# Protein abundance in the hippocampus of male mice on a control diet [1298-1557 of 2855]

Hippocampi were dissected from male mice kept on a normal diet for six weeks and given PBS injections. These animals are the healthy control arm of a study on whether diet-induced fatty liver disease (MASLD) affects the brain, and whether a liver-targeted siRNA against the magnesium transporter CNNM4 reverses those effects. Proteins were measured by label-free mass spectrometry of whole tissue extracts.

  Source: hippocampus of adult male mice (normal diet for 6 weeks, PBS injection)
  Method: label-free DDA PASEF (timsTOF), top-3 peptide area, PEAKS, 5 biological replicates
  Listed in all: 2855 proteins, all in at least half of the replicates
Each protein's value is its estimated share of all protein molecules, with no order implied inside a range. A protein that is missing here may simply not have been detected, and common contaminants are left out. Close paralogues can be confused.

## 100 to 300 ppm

| gene | description |
| --- | --- |
| Acad9 | Complex I assembly factor ACAD9, mitochondrial |
| Acadsb | Short/branched chain specific acyl-CoA dehydrogenase, mitochondrial |
| Acan | Aggrecan core protein |
| Aco1 | Cytoplasmic aconitate hydratase |
| Actr10 | Actin-related protein 10 |
| Aldh4a1 | Delta-1-pyrroline-5-carboxylate dehydrogenase, mitochondrial |
| Arfgap1 | ADP-ribosylation factor GTPase-activating protein 1 |
| Arhgef2 | Rho guanine nucleotide exchange factor 2 |
| Bcas3 | BCAS3 microtubule associated cell migration factor |
| Blvra | Biliverdin reductase A |
| C1qa | Complement C1q subcomponent subunit A |
| Cacna1e | Voltage-dependent R-type calcium channel subunit alpha-1E |
| Cfl2 | Cofilin-2 |
| Chmp4b | Charged multivesicular body protein 4b |
| Csde1 | Cold shock domain-containing protein E1 |
| Dhodh | Dihydroorotate dehydrogenase (quinone), mitochondrial |
| Dnaja3 | DnaJ homolog subfamily A member 3, mitochondrial |
| Eif3b | Eukaryotic translation initiation factor 3 subunit B |
| Eif3k | Eukaryotic translation initiation factor 3 subunit K |
| Eif5 | Eukaryotic translation initiation factor 5 |
| Fbxl16 | F-box/LRR-repeat protein 16 |
| Frrs1l | DOMON domain-containing protein FRRS1L |
| Gpc1 | Glypican-1 |
| Gpr158 | Metabotropic glycine receptor |
| Grm3 | Metabotropic glutamate receptor 3 |
| Gsn | Gelsolin |
| Gsto1 | Glutathione S-transferase omega-1 |
| Hnrnph1 | Heterogeneous nuclear ribonucleoprotein H |
| Hsd17b4 | Peroxisomal multifunctional enzyme type 2 |
| Itpa | Inosine triphosphate pyrophosphatase |
| Klc1 | Kinesin light chain 1 |
| Lnpk | Endoplasmic reticulum junction formation protein lunapark |
| Mcts1 | Malignant T-cell-amplified sequence 1 |
| Nsfl1c | NSFL1 cofactor p47 |
| Ocrl | Inositol polyphosphate 5-phosphatase OCRL |
| Pef1 | Peflin |
| Plpbp | Pyridoxal phosphate homeostasis protein |
| Pls3 | Plastin-3 |
| Ppfia2 | Liprin-alpha-2 |
| Ppm1h | Protein phosphatase 1H |
| Ppp1cc | Serine/threonine-protein phosphatase PP1-gamma catalytic subunit |
| Prickle2 | Prickle-like protein 2 |
| Prkaca | cAMP-dependent protein kinase catalytic subunit alpha |
| Psma3 | Proteasome subunit alpha type-3 |
| Psmc6 | 26S proteasome regulatory subunit 10B |
| Psmd1 | 26S proteasome non-ATPase regulatory subunit 1 |
| Ptn | Pleiotrophin |
| Ranbp1 | Ran-specific GTPase-activating protein |
| Rapgef4 | Rap guanine nucleotide exchange factor 4 |
| Rplp2 | Large ribosomal subunit protein P2 |
| Rpn2 | Dolichyl-diphosphooligosaccharide--protein glycosyltransferase subunit 2 |
| Shisa6 | Protein shisa-6 |
| Slc16a1 | Monocarboxylate transporter 1 |
| Slc7a5 | Large neutral amino acids transporter small subunit 1 |
| Snx27 | Sorting nexin-27 |
| Sorbs2 | Sorbin and SH3 domain-containing protein 2 |
| Sort1 | Sortilin |
| Src | Proto-oncogene tyrosine-protein kinase Src |
| Stxbp5 | Syntaxin-binding protein 5 |
| Syt7 | Synaptotagmin-7 |
| Vps51 | Vacuolar protein sorting-associated protein 51 homolog |

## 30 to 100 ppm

| gene | description |
| --- | --- |
| Abce1 | ATP-binding cassette sub-family E member 1 |
| Acaa1a | 3-ketoacyl-CoA thiolase A, peroxisomal |
| Acap2 | Arf-GAP with coiled-coil, ANK repeat and PH domain-containing protein 2 |
| Acsl3 | Fatty acid CoA ligase Acsl3 |
| Actl6b | Actin-like protein 6B |
| Adgrl1 | Adhesion G protein-coupled receptor L1 |
| Adk | Adenosine kinase |
| Agfg2 | Arf-GAP domain and FG repeat-containing protein 2 |
| Agpat1 | 1-acyl-sn-glycerol-3-phosphate acyltransferase alpha |
| Agpat5 | 1-acyl-sn-glycerol-3-phosphate acyltransferase epsilon |
| Ahcyl2 | Putative adenosylhomocysteinase 3 |
| Ahsa1 | Activator of 90 kDa heat shock protein ATPase homolog 1 |
| Aldh9a1 | 4-trimethylaminobutyraldehyde dehydrogenase |
| Alyref | THO complex subunit 4 |
| Ap1g1 | AP-1 complex subunit gamma-1 |
| Apex1 | DNA repair nuclease/redox regulator APEX1 |
| Arfgef2 | Brefeldin A-inhibited guanine nucleotide-exchange protein 2 |
| Arhgap39 | Rho GTPase-activating protein 39 |
| Arl6ip1 | ADP-ribosylation factor-like protein 6-interacting protein 1 |
| Armc1 | Armadillo repeat-containing protein 1 |
| Astn1 | Astrotactin-1 |
| Ate1 | Arginyl-tRNA--protein transferase 1 |
| Atl2 | Atlastin-2 |
| Atxn10 | Ataxin-10 |
| Bag5 | BAG family molecular chaperone regulator 5 |
| Bax | Apoptosis regulator BAX |
| Bcam | Basal cell adhesion molecule |
| Bri3bp | BRI3-binding protein |
| Brsk1 | Serine/threonine-protein kinase BRSK1 |
| C1qc | Complement C1q subcomponent subunit C |
| Ca4 | Carbonic anhydrase 4 |
| Cacna1a | Voltage-dependent P/Q-type calcium channel subunit alpha-1A |
| Cacnb4 | Voltage-dependent L-type calcium channel subunit beta-4 |
| Caprin1 | Caprin-1 |
| Cask | Peripheral plasma membrane protein CASK |
| Cat | Catalase |
| Ccdc127 | Coiled-coil domain-containing protein 127 |
| Chmp6 | Charged multivesicular body protein 6 |
| Cldn10 | Claudin-10 |
| Clpp | ATP-dependent Clp protease proteolytic subunit, mitochondrial |
| Clu | Clusterin |
| Copa | Coatomer subunit alpha |
| Cox5b | Cytochrome c oxidase subunit 5B, mitochondrial |
| Cryab | Alpha-crystallin B chain |
| Cse1l | Exportin-2 |
| Dagla | Diacylglycerol lipase-alpha |
| Dcc | Netrin receptor DCC |
| Dcps | m7GpppX diphosphatase |
| Dcun1d1 | DCN1-like protein 1 |
| Ddx6 | Probable ATP-dependent RNA helicase DDX6 |
| Dgkz | Diacylglycerol kinase zeta |
| Dip2b | Disco-interacting protein 2 homolog B |
| Dnajc11 | DnaJ homolog subfamily C member 11 |
| Dnajc3 | DnaJ homolog subfamily C member 3 |
| Dnpep | Aspartyl aminopeptidase |
| Dync1i2 | Cytoplasmic dynein 1 intermediate chain 2 |
| Eci2 | Enoyl-CoA delta isomerase 2 |
| Eea1 | Early endosome antigen 1 |
| Efhd2 | EF-hand domain-containing protein D2 |
| Efr3b | Protein EFR3 homolog B |
| Eloc | Elongin-C |
| Emd | Emerin |
| Epdr1 | Mammalian ependymin-related protein 1 |
| Ephx2 | Bifunctional epoxide hydrolase 2 |
| Epm2aip1 | EPM2A-interacting protein 1 |
| Eps15l1 | Epidermal growth factor receptor substrate 15-like 1 |
| Erc2 | ERC protein 2 |
| Etf1 | Eukaryotic peptide chain release factor subunit 1 |
| Exoc2 | Exocyst complex component 2 |
| Farsa | Phenylalanine--tRNA ligase alpha subunit |
| Fdps | Farnesyl pyrophosphate synthase |
| Fkbp5 | Peptidyl-prolyl cis-trans isomerase FKBP5 |
| Fkbp8 | Peptidyl-prolyl cis-trans isomerase FKBP8 |
| Fn3krp | Ketosamine-3-kinase |
| Gabrb2 | Gamma-aminobutyric acid receptor subunit beta-2 |
| Glo1 | Lactoylglutathione lyase |
| Gmps | GMP synthase [glutamine-hydrolyzing] |
| Gnai3 | Guanine nucleotide-binding protein G(i) subunit alpha-3 |
| Gng4 | Guanine nucleotide-binding protein G(I)/G(S)/G(O) subunit gamma-4 |
| Grm2 | Metabotropic glutamate receptor 2 |
| Gsr | Glutathione reductase, mitochondrial |
| Gss | Glutathione synthetase |
| H2az2 | Histone H2A.V |
| Hagh | Hydroxyacylglutathione hydrolase, mitochondrial |
| Hdac6 | Protein deacetylase HDAC6 |
| Hgs | Hepatocyte growth factor-regulated tyrosine kinase substrate |
| Hnrnph2 | Heterogeneous nuclear ribonucleoprotein H2 |
| Hnrnpll | Heterogeneous nuclear ribonucleoprotein L-like |
| Hnrnpm | Heterogeneous nuclear ribonucleoprotein M |
| Hspe1 | 10 kDa heat shock protein, mitochondrial |
| Ilf2 | Interleukin enhancer-binding factor 2 |
| Ipo7 | Importin-7 |
| Itgav | Integrin alpha-V |
| Katnb1 | Katanin p80 WD40 repeat-containing subunit B1 |
| Klc2 | Kinesin light chain 2 |
| Lactb | Serine beta-lactamase-like protein LACTB, mitochondrial |
| Macrod1 | ADP-ribose glycohydrolase MACROD1 |
| Map1lc3b | Microtubule-associated protein 1 light chain 3 beta |
| Mark2 | Serine/threonine-protein kinase MARK2 |
| Mblac2 | Acyl-coenzyme A thioesterase MBLAC2 |
| Mecr | Enoyl-[acyl-carrier-protein] reductase, mitochondrial |
| Mfn2 | Mitofusin-2 |
| Mink1 | Misshapen-like kinase 1 |
| Mtarc2 | Mitochondrial amidoxime reducing component 2 |
| Mtdh | Protein LYRIC |
| Mtx1 | Metaxin-1 |
| Ndrg1 | Protein NDRG1 |
| Ndufa2 | NADH dehydrogenase [ubiquinone] 1 alpha subcomplex subunit 2 |
| Ndufv2 | NADH dehydrogenase [ubiquinone] flavoprotein 2, mitochondrial |
| Nedd4l | E3 ubiquitin-protein ligase NEDD4-like |
| Nmt1 | Glycylpeptide N-tetradecanoyltransferase 1 |
| Nol3 | Nucleolar protein 3 |
| Nptxr | Neuronal pentraxin receptor |
| Nrn1 | Neuritin |
| Ntrk3 | NT-3 growth factor receptor |
| Nucb1 | Nucleobindin-1 |
| Ociad2 | OCIA domain-containing protein 2 |
| Oga | Protein O-GlcNAcase |
| Olfm1 | Noelin |
| Pak3 | Serine/threonine-protein kinase PAK 3 |
| Pcsk1n | ProSAAS |
| Pcyox1 | Prenylcysteine oxidase 1 |
| Pdk2 | [Pyruvate dehydrogenase (acetyl-transferring)] kinase isozyme 2, mitochondrial |
| Pdpk1 | 3-phosphoinositide-dependent protein kinase 1 |
| Pgrmc2 | Membrane-associated progesterone receptor component 2 |
| Pitpnm1 | Membrane-associated phosphatidylinositol transfer protein 1 |
| Plcd1 | 1-phosphatidylinositol 4,5-bisphosphate phosphodiesterase delta-1 |
| Plcl1 | Inactive phospholipase C-like protein 1 |
| Plcxd3 | PI-PLC X domain-containing protein 3 |
| Pld3 | 5'-3' exonuclease PLD3 |
| Plxna2 | Plexin-A2 |
| Plxnb1 | Plexin-B1 |
| Prpf8 | Pre-mRNA-processing-splicing factor 8 |
| Prps2 | Ribose-phosphate pyrophosphokinase 2 |
| Psmc3 | 26S proteasome regulatory subunit 6A |
| Psmd4 | 26S proteasome non-ATPase regulatory subunit 4 |
| Psmd7 | 26S proteasome non-ATPase regulatory subunit 7 |
| Pspc1 | Paraspeckle component 1 |
| Ptges2 | Prostaglandin E synthase 2 |
| Rab3gap1 | Rab3 GTPase-activating protein catalytic subunit |
| Rabgap1 | Rab GTPase-activating protein 1 |
| Rangap1 | Ran GTPase-activating protein 1 |
| Rars1 | Arginine--tRNA ligase, cytoplasmic |
| Rbm14 | RNA-binding protein 14 |
| Rdh14 | Retinol dehydrogenase 14 |
| Rgs14 | Regulator of G-protein signaling 14 |
| Rheb | GTP-binding protein Rheb |
| Rims1 | Regulating synaptic membrane exocytosis protein 1 |
| Rmdn3 | Regulator of microtubule dynamics protein 3 |
| Rnmt | mRNA cap guanine-N(7) methyltransferase |
| Rpl28 | Large ribosomal subunit protein eL28 |
| Rpl31 | Large ribosomal subunit protein eL31 |
| Rpl35 | Large ribosomal subunit protein uL29 |
| Rps26 | Small ribosomal subunit protein eS26 |
| Ruvbl1 | RuvB-like 1 |
| S100b | Protein S100-B |
| Sec23a | Protein transport protein Sec23A |
| Sec31a | Protein transport protein Sec31A |
| Serpina3k | Serine protease inhibitor A3K |
| Shank3 | SH3 and multiple ankyrin repeat domains protein 3 |
| Skic8 | Superkiller complex protein 8 |
| Slc12a2 | Solute carrier family 12 member 2 |
| Slc25a23 | Mitochondrial adenyl nucleotide antiporter SLC25A23 |
| Slmap | Sarcolemmal membrane-associated protein |
| Smpd3 | Sphingomyelin phosphodiesterase 3 |
| Snrpb | Small nuclear ribonucleoprotein-associated protein B |
| Snrpd1 | Small nuclear ribonucleoprotein Sm D1 |
| Snrpd2 | Small nuclear ribonucleoprotein Sm D2 |
| Sri | Sorcin |
| Srsf7 | Serine/arginine-rich splicing factor 7 |
| Ssb | Lupus La protein homolog |
| Ssr4 | Translocon-associated protein subunit delta |
| Stam | Signal transducing adapter molecule 1 |
| Strn3 | Striatin-3 |
| Strn4 | Striatin-4 |
| Stt3b | Dolichyl-diphosphooligosaccharide--protein glycosyltransferase subunit STT3B |
| Sugt1 | Protein SGT1 homolog |
| Sult4a1 | Sulfotransferase 4A1 |
| Syn3 | Synapsin-3 |
| Tars1 | Threonine--tRNA ligase 1, cytoplasmic |
| Tbc1d10b | TBC1 domain family member 10B |
| Thnsl1 | Threonine synthase-like 1 |
| Tmpo | Lamina-associated polypeptide 2, isoforms beta/delta/epsilon/gamma |
| Tmx4 | Thioredoxin-related transmembrane protein 4 |
| Tollip | Toll-interacting protein |
| Trim28 | Transcription intermediary factor 1-beta |
| Trim46 | Tripartite motif-containing protein 46 |
| Trim9 | E3 ubiquitin-protein ligase TRIM9 |
| Tst | Thiosulfate sulfurtransferase |
| Ttc7b | Tetratricopeptide repeat protein 7B |
| Twf2 | Twinfilin-2 |
| Ublcp1 | Ubiquitin-like domain-containing CTD phosphatase 1 |
| Ubr4 | E3 ubiquitin-protein ligase UBR4 |
| Vbp1 | Prefoldin subunit 3 |
| Vcpip1 | Deubiquitinating protein VCPIP1 |
| Vps52 | Vacuolar protein sorting-associated protein 52 homolog |
| Wasf3 | Actin-binding protein WASF3 |
| Wdr47 | WD repeat-containing protein 47 |
| Wfs1 | Wolframin |